Title: Human blood MAIT cells compared with conventional CD8+ T cells

MAIT cells (CD3+ TCR Vα7.2-high CD161-high) and conventional CD3+CD8+ T cells lacking these markers were sorted from the blood of the same healthy adult donors. Both were profiled by label-free shotgun proteomics. Most human MAIT cells express CD8, so this comparison contrasts them with conventional cytotoxic T cells.

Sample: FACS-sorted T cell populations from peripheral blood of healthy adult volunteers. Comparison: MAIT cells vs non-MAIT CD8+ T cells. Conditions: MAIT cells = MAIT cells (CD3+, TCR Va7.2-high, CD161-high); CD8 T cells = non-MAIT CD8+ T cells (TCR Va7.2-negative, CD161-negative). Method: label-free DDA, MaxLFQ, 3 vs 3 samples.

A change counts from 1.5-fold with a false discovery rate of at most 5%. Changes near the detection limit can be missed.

Of 2705 proteins compared, 70 were higher and 41 lower in “MAIT cells” than in “CD8 T cells”.

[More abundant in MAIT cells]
DPP4 (Dipeptidyl peptidase 4) [P27487] | 48x, 2/2 agree, q=0.001
LGALS3 (Galectin-3) [P17931] | 12x, 2/2 agree, q=0.02
ABCB1 (ATP-dependent translocase ABCB1) [P08183] | 8.9x, 2/2 agree, q=0.008
GZMK (Granzyme K) [P49863] | 7.2x, 3/3 agree, q=0.004
GPRIN3 (G protein-regulated inducer of neurite outgrowth 3) [Q6ZVF9] | 4.4x, 3/3 agree, q=0.004
GBP5 (Guanylate-binding protein 5) [Q96PP8] | 4.2x, 3/3 agree, q=0.008
GYG1 (Glycogenin-1) [P46976] | 3.7x, 3/3 agree, q=0.03
GCHFR (GTP cyclohydrolase 1 feedback regulatory protein) [P30047] | 3.6x, 2/2 agree, q=0.03
GALM (Galactose mutarotase) [Q96C23] | 3.2x, 3/3 agree, q=0.008
ITCH (E3 ubiquitin-protein ligase Itchy homolog) [Q96J02] | 3.2x, 2/2 agree, q=0.03
S100A10 (Protein S100-A10) [P60903] | 3.1x, 3/3 agree, q=0.03
TPD52 (Tumor protein D52) [P55327] | 3.1x, 3/3 agree, q=0.03
LPCAT1 (Lysophosphatidylcholine acyltransferase 1) [Q8NF37] | 2.9x, 3/3 agree, q=0.04
CASP1 (Caspase-1) [P29466] | 2.9x, 3/3 agree, q=0.02
MYO1F (Unconventional myosin-If) [O00160] | 2.9x, 3/3 agree, q=0.04
MICOS13 (MICOS complex subunit MIC13) [Q5XKP0] | 2.8x, 3/3 agree, q=0.02
ANXA2/ANXA2P2 (Annexin A2) [P07355] | 2.6x, 3/3 agree, q=0.03
ANXA1 (Annexin A1) [P04083] | 2.5x, 3/3 agree, q=0.02
DENND4C (DENN domain-containing protein 4C) [Q5VZ89] | 2.5x, 3/3 agree, q=0.03
RRAS2 (Ras-related protein R-Ras2) [P62070] | 2.5x, 3/3 agree, q=0.02
ANXA5 (Annexin A5) [P08758] | 2.5x, 3/3 agree, q=0.02
ACAA2 (3-ketoacyl-CoA thiolase, mitochondrial) [P42765] | 2.5x, 3/3 agree, q=0.02
DDOST (Dolichyl-diphosphooligosaccharide--protein glycosyltransferase 48 kDa subunit) [P39656] | 2.4x, 3/3 agree, q=0.01
ALOX5AP (Arachidonate 5-lipoxygenase-activating protein) [P20292] | 2.4x, 3/3 agree, q=0.02
SH2D1A (SH2 domain-containing protein 1A) [O60880] | 2.4x, 3/3 agree, q=0.02
RAB18 (Ras-related protein Rab-18) [Q9NP72] | 2.4x, 3/3 agree, q=0.02
TPM2 (Tropomyosin beta chain) [P07951] | 2.4x, 3/3 agree, q=0.04
SLC25A24 (Mitochondrial adenyl nucleotide antiporter SLC25A24) [Q6NUK1] | 2.3x, 3/3 agree, q=0.01
FKBP11 (Peptidyl-prolyl cis-trans isomerase FKBP11) [Q9NYL4] | 2.3x, 3/3 agree, q=0.03
HYOU1 (Hypoxia up-regulated protein 1) [Q9Y4L1] | 2.3x, 3/3 agree, q=0.01
NIBAN1 (Protein Niban 1) [Q9BZQ8] | 2.3x, 3/3 agree, q=0.02
NEK7 (Serine/threonine-protein kinase Nek7) [Q8TDX7] | 2.2x, 3/3 agree, q=0.05
TMED10 (Transmembrane emp24 domain-containing protein 10) [P49755] | 2.2x, 3/3 agree, q=0.03
SNRPE (Small nuclear ribonucleoprotein E) [P62304] | 2.2x, 3/3 agree, q=0.05
ATP2B4 (Plasma membrane calcium-transporting ATPase 4) [P23634] | 2.2x, 3/3 agree, q=0.02
S100A11 (Protein S100-A11) [P31949] | 2.1x, 3/3 agree, q=0.03
PNP (Purine nucleoside phosphorylase) [P00491] | 2.1x, 3/3 agree, q=0.02
RPS10/RPS10P5 (Small ribosomal subunit protein eS10) [P46783] | 2.1x, 3/3 agree, q=0.05
RAB1A (Ras-related protein Rab-1A) [P62820] | 2.1x, 3/3 agree, q=0.03
SSR1 (Translocon-associated protein subunit alpha) [P43307] | 2x, 3/3 agree, q=0.04
OSTF1 (Osteoclast-stimulating factor 1) [Q92882] | 2x, 3/3 agree, q=0.02
BSG (Basigin) [P35613] | 2x, 3/3 agree, q=0.03
SQOR (Sulfide:quinone oxidoreductase, mitochondrial) [Q9Y6N5] | 2x, 3/3 agree, q=0.03
RAB27A (Ras-related protein Rab-27A) [P51159] | 2x, 3/3 agree, q=0.03
GET3 (ATPase GET3) [O43681] | 2x, 3/3 agree, q=0.04
ATP2A2 (Sarcoplasmic/endoplasmic reticulum calcium ATPase 2) [P16615] | 2x, 3/3 agree, q=0.03
SSBP1 (Single-stranded DNA-binding protein, mitochondrial) [Q04837] | 1.9x, 3/3 agree, q=0.04
YWHAH (14-3-3 protein eta) [Q04917] | 1.9x, 3/3 agree, q=0.03
GSR (Glutathione reductase, mitochondrial) [P00390] | 1.9x, 3/3 agree, q=0.02
CAPNS1 (Calpain small subunit 1) [P04632] | 1.9x, 3/3 agree, q=0.03
P4HB (Protein disulfide-isomerase) [P07237] | 1.8x, 3/3 agree, q=0.03
TXNRD1 (Thioredoxin reductase 1, cytoplasmic) [Q16881] | 1.8x, 3/3 agree, q=0.04
RPS6KA3 (Ribosomal protein S6 kinase alpha-3) [P51812] | 1.8x, 3/3 agree, q=0.05
RPL9 (Large ribosomal subunit protein uL6) [P32969] | 1.7x, 3/3 agree, q=0.03
EML4 (Echinoderm microtubule-associated protein-like 4) [Q9HC35] | 1.7x, 3/3 agree, q=0.03
PPIB (Peptidyl-prolyl cis-trans isomerase B) [P23284] | 1.7x, 3/3 agree, q=0.03
SYNE2 (Nesprin-2) [Q8WXH0] | 1.7x, 3/3 agree, q=0.05

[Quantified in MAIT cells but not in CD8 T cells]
PTPN12 (Tyrosine-protein phosphatase non-receptor type 12) [Q05209] | 3/3 replicates
ME1 (NADP-dependent malic enzyme) [P48163] | 3/3 replicates
CTSW (Cathepsin W) [P56202] | 3/3 replicates
PHACTR2 (Phosphatase and actin regulator 2) [O75167] | 3/3 replicates
TUBA1A/TUBA3E (Tubulin alpha-1A chain) [Q71U36] | 3/3 replicates
CA2 (Carbonic anhydrase 2) [P00918] | 3/3 replicates
ABAT (4-aminobutyrate aminotransferase, mitochondrial) [P80404] | 3/3 replicates
SEC62 (Translocation protein SEC62) [Q99442] | 3/3 replicates
CTSH (Pro-cathepsin H) [P09668] | 3/3 replicates
ERMP1 (Endoplasmic reticulum metallopeptidase 1) [Q7Z2K6] | 3/3 replicates
SYTL2 (Synaptotagmin-like protein 2) [Q9HCH5] | 3/3 replicates
MESD (LRP chaperone MESD) [Q14696] | 3/3 replicates
NUP43 (Nucleoporin Nup43) [Q8NFH3] | 3/3 replicates

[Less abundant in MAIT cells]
ACTN1 (Alpha-actinin-1) [P12814] | 54x, 3/3 agree, q=0.002
CD8B/CD8B2 (T-cell surface glycoprotein CD8 beta chain) [P10966] | 11x, 3/3 agree, q=0.001
ITGAM (Integrin alpha-M) [P11215] | 5.5x, 2/2 agree, q=0.01
COTL1 (Coactosin-like protein) [Q14019] | 5.2x, 3/3 agree, q=0.002
EPHX2 (Bifunctional epoxide hydrolase 2) [P34913] | 4.7x, 2/2 agree, q=0.02
FYB1 (FYN-binding protein 1) [O15117] | 3.2x, 3/3 agree, q=0.004
RGS10 (Regulator of G-protein signaling 10) [O43665] | 2.8x, 3/3 agree, q=0.008
STMN1 (Stathmin) [P16949] | 2.8x, 3/3 agree, q=0.008
CD5 (T-cell surface glycoprotein CD5) [P06127] | 2.6x, 3/3 agree, q=0.02
LDHB (L-lactate dehydrogenase B chain) [P07195] | 2.6x, 3/3 agree, q=0.005
ABLIM1 (Actin-binding LIM protein 1) [O14639] | 2.5x, 3/3 agree, q=0.02
PRKCA (Protein kinase C alpha type) [P17252] | 2.5x, 3/3 agree, q=0.03
RPL35A (Large ribosomal subunit protein eL33) [P18077] | 2.4x, 3/3 agree, q=0.03
IKZF3 (Zinc finger protein Aiolos) [Q9UKT9] | 2.4x, 3/3 agree, q=0.03
SUMF2 (Inactive C-alpha-formylglycine-generating enzyme 2) [Q8NBJ7] | 2.4x, 3/3 agree, q=0.03
DDX24 (ATP-dependent RNA helicase DDX24) [Q9GZR7] | 2.3x, 3/3 agree, q=0.02
SERPINB6 (Serpin B6) [P35237] | 2.3x, 3/3 agree, q=0.02
DGKA (Diacylglycerol kinase alpha) [P23743] | 2.2x, 3/3 agree, q=0.01
LDLRAP1 (Low density lipoprotein receptor adapter protein 1) [Q5SW96] | 2.2x, 3/3 agree, q=0.03
AHCY (Adenosylhomocysteinase) [P23526] | 2.2x, 3/3 agree, q=0.01
PRKAR1A (cAMP-dependent protein kinase type I-alpha regulatory subunit) [P10644] | 2.1x, 3/3 agree, q=0.02
NAAA (N-acylethanolamine-hydrolyzing acid amidase) [Q02083] | 2.1x, 3/3 agree, q=0.03
SKAP1 (Src kinase-associated phosphoprotein 1) [Q86WV1] | 2.1x, 3/3 agree, q=0.03
SELENOH (Selenoprotein H) [Q8IZQ5] | 2.1x, 3/3 agree, q=0.03
CRLF3 (Cytokine receptor-like factor 3) [Q8IUI8] | 2x, 3/3 agree, q=0.03
CDS2 (Phosphatidate cytidylyltransferase 2) [O95674] | 2x, 3/3 agree, q=0.03
HSPH1 (Heat shock protein 105 kDa) [Q92598] | 2x, 3/3 agree, q=0.03
EVL (Ena/VASP-like protein) [Q9UI08] | 2x, 3/3 agree, q=0.01
SPTAN1 (Spectrin alpha chain, non-erythrocytic 1) [Q13813] | 1.9x, 3/3 agree, q=0.02
ACTA1 (Actin, alpha skeletal muscle) [P68133] | 1.9x, 3/3 agree, q=0.04
THEMIS (Protein THEMIS) [Q8N1K5] | 1.9x, 3/3 agree, q=0.03
PYGB (Glycogen phosphorylase, brain form) [P11216] | 1.8x, 3/3 agree, q=0.03
RCC2 (Protein RCC2) [Q9P258] | 1.7x, 3/3 agree, q=0.04
PTMA (Prothymosin alpha) [P06454] | 1.7x, 3/3 agree, q=0.03
SPTBN1 (Spectrin beta chain, non-erythrocytic 1) [Q01082] | 1.7x, 3/3 agree, q=0.02
ZYX (Zyxin) [Q15942] | 1.6x, 3/3 agree, q=0.04

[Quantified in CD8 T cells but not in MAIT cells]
GZMH (Granzyme H) [P20718] | 3/3 replicates
PHGDH (D-3-phosphoglycerate dehydrogenase) [O43175] | 3/3 replicates
INF2 (Inverted formin-2) [Q27J81] | 3/3 replicates
SELL (L-selectin) [P14151] | 3/3 replicates
NT5E (5'-nucleotidase) [P21589] | 3/3 replicates

MAIT cells show higher dipeptidyl peptidase 4 (CD26), galectin-3, granzyme K and the drug-efflux pump ABCB1. The CD8 beta chain is lower in MAIT cells, consistent with many of them expressing CD8αα. L-selectin (CD62L) was not detected in MAIT cells; conventional CD8+ T cells include many naive cells, so some differences reflect naive versus memory composition.